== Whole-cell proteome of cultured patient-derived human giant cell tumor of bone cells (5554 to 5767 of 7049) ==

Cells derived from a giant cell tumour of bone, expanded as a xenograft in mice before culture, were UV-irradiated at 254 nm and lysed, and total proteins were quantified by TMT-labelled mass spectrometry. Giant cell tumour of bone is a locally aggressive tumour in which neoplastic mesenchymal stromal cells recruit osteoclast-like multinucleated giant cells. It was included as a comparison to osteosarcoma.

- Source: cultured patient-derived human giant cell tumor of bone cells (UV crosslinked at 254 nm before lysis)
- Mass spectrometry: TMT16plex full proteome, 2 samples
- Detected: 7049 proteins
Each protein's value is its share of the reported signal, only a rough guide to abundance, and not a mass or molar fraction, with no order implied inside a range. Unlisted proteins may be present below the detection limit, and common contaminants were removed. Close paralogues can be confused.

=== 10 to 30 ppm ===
- Glutathione S-transferase theta-2 (A0A087WY67)
- ACOT13 [Q9NPJ3]
- ACVR1 [Q04771]
- AEBP2 [G5EA50]
- AFTPH [Q6ULP2]
- AGA [P20933]
- AGPAT4 [Q9NRZ5]
- AK5 [Q9Y6K8]
- ALG10 [Q5BKT4]
- ALKBH1 [G3V4M4]
- ALKBH6 [Q3KRA9]
- ANKRD11 [Q6UB99]
- ANKRD27 [Q96NW4]
- ARHGAP22 [Q7Z5H3]
- ARVCF [C9JJX6]
- ATG2A [H7C3T2]
- ATP11B [Q9Y2G3]
- ATP9A [O75110]
- ATPAF2 [Q8N5M1]
- ATXN3 [A0A087X1A8]
- BAG4 [O95429]
- BARD1 [Q99728]
- BBS4 [H3BSL2]
- BCAR3 [O75815]
- BCL2L1 [Q07817]
- BDH1 [Q02338]
- BIN3 [Q9NQY0]
- BLOC1S1 [P78537]
- BRAP [J3KNN7]
- C15orf41 [H3BNF9]
- C1orf174 [Q8IYL3]
- C2CD2 [Q9Y426]
- C5orf22 [Q49AR2]
- CAMLG [P49069]
- CARNMT1 [Q8N4J0]
- CASP2 [P42575]
- CCDC9B [Q6ZUT6]
- CDC25B [B4DIG0]
- CDC34 [P49427]
- CDC37L1 [B1AL69]
- CDK13 [Q14004]
- CEBPB [P17676]
- CHKA [P35790]
- CLASRP [Q8N2M8]
- CLK2 [B1AVT0]
- CMTR2 [A0A0U1RRB3]
- COMMD7 [Q86VX2]
- COMMD9 [Q9P000]
- COQ3 [Q5T063]
- COQ6 [G3XA86]
- CRLF3 [Q8IUI8]
- CYB561 [F5H757]
- CYTH3 [O43739]
- DCAF6 [Q58WW2]
- DCUN1D3 [Q8IWE4]
- DCUN1D4 [H0Y907]
- DGCR8 [Q8WYQ5]
- DHDDS [Q86SQ9]
- DIPK2A [Q8NDZ4]
- DMD [P11532]
- DMXL2 [Q8TDJ6]
- DNA2 [F8VR31]
- E7ENQ6
- EPC2 [Q52LR7]
- EXT2 [Q93063]
- FIG4 [Q92562]
- FMN1 [Q68DA7]
- FOXJ3 [C9JVP0]
- GAN [Q9H2C0]
- GARRE1 [O15063]
- GGT5 [P36269]
- GLIPR2 [Q9H4G4]
- GMEB2 [Q5JTV1]
- GPANK1 [A0A0G2JHL1]
- GPBP1L1 [Q9HC44]
- GRAMD1A [M0QZ12]
- GTF2H2 [Q13888]
- GTF2H2C [D6RID8]
- H2AC6 [Q93077]
- HDDC2 [Q7Z4H3]
- HMGN2 [P05204]
- HOMER1 [Q86YM7]
- HPS5 [G3V159]
- HSPA12A [O43301]
- IAH1 [C9JE02]
- ICE1 [Q9Y2F5]
- IFT140 [Q96RY7]
- IL1RAP [Q9NPH3]
- ING1 [A0A0C4DFW2]
- JUN [P05412]
- KLHL22 [Q53GT1]
- KRT19 [P08727]
- LARP1B [D6R9W6]
- LIAS [D6RCP8]
- LIN37 [Q96GY3]
- LPCAT4 [A0A0C4DGT4]
- LPGAT1 [Q92604]
- LRRC1 [Q9BTT6]
- MAGI1 [Q96QZ7]
- MARCHF5 [Q9NX47]
- MAST2 [Q6P0Q8]
- MAST4 [O15021]
- MCM8 [Q9UJA3]
- METTL9 [H3BN86]
- MITD1 [Q8WV92]
- MMGT1 [Q8N4V1]
- MON1B [E7EW32]
- MRPL55 [Q7Z7F7]
- MSRB3 [F5H199]
- MT-ND4 [P03905]
- MT-ND5 [P03915]
- MTIF3 [Q9H2K0]
- MYADM [C9J5M0]
- MYO10 [A0A0A0MQX1]
- NDUFAF5 [Q5TEU4]
- NECTIN3 [Q9NQS3]
- NFU1 [C9J8Q1]
- NHSL1 [Q5SYE7]
- NID2 [Q14112]
- NPAT [Q14207]
- OSBPL5 [Q9H0X9]
- OTUD6B [A0A087X0W9]
- PAN3 [Q58A45]
- PCBD1 [P61457]
- PCBD2 [H0YA52]
- PDZRN3 [Q9UPQ7]
- PHACTR2 [F5H858]
- PIP5K1C [O60331]
- POC1B-GALNT4 [F8VUJ3]
- POLK [Q9UBT6]
- POLR1F [Q3B726]
- POM121C [A8CG34]
- POMGNT2 [Q8NAT1]
- PPP2R2D [Q66LE6]
- PRKAG2 [E9PGP6]
- PRKAR1B [P31321]
- PRRX1 [G3V2N3]
- PSTPIP2 [Q9H939]
- PTBP2 [Q9UKA9]
- PTGIS [Q16647]
- QPCTL [Q9NXS2]
- RAB11FIP1 [Q6WKZ4]
- RAD51AP1 [Q96B01]
- RASSF1 [Q9NS23]
- RBMX2 [A0A087WUI1]
- RCCD1 [A6NED2]
- RNF14 [Q9UBS8]
- RNF169 [Q8NCN4]
- RNF216 [Q9NWF9]
- RPUSD3 [Q6P087]
- RUNX2 [A0A0D9SEN7]
- RUSC1 [Q9BVN2]
- S100A16 [Q96FQ6]
- SAMD9L [Q8IVG5]
- SATB2 [Q9UPW6]
- SEC61A2 [Q8TC24]
- SGPP1 [Q9BX95]
- SH3BP5L [Q7L8J4]
- SIDT2 [C9JBG5]
- SLC25A10 [F6RGN5]
- SLC25A30 [Q5SVS4]
- SLC25A33 [Q9BSK2]
- SLC2A14 [Q8TDB8]
- SLC30A9 [Q6PML9]
- SLC35A3 [Q9Y2D2]
- SLC35E1 [Q96K37]
- SLC39A10 [Q9ULF5]
- SLC39A11 [J3KRX2]
- SLC44A2 [Q8IWA5]
- SLC6A6 [A0A087WY96]
- SNAPC1 [Q16533]
- SOCS6 [O14544]
- SQLE [Q14534]
- ST6GALNAC4 [A6NJX0]
- STARD3NL [C9JKL2]
- STARD9 [Q9P2P6]
- STYXL2 [Q5VZP5]
- TARBP1 [Q13395]
- TBC1D25 [Q3MII6]
- TBCK [Q8TEA7]
- TCEA3 [O75764]
- TCP11L1 [E9PJ55]
- TFCP2 [Q12800]
- THY1 [E9PIM6]
- TIMM29 [Q9BSF4]
- TIMM9 [Q9Y5J7]
- TIMP1 [P01033]
- TMEM205 [K7ELQ9]
- TOMM22 [Q9NS69]
- TOR4A [Q9NXH8]
- TRAPPC10 [P48553]
- TRAPPC13 [A5PLN9]
- TRDMT1 [O14717]
- TRIM41 [Q8WV44]
- TRMT13 [Q9NUP7]
- TRUB2 [O95900]
- TWNK [Q96RR1]
- UBAP1 [A0A0D9SG79]
- UBE2W [H0YB73]
- ULK3 [H3BPN6]
- UPRT [A0A0A0MRR5]
- USF2 [M0QXT0]
- VLDLR [P98155]
- WDR73 [Q6P4I2]
- ZDHHC13 [Q8IUH4]
- ZFC3H1 [O60293]
- ZFPL1 [O95159]
- ZHX1 [Q9UKY1]
- ZHX3 [Q9H4I2]
- ZNF292 [J3KNV1]
- ZNF668 [Q96K58]
- ZNF691 [Q5VV50]
- ZSWIM8 [A7E2V4]
- ZWINT [A6NH27]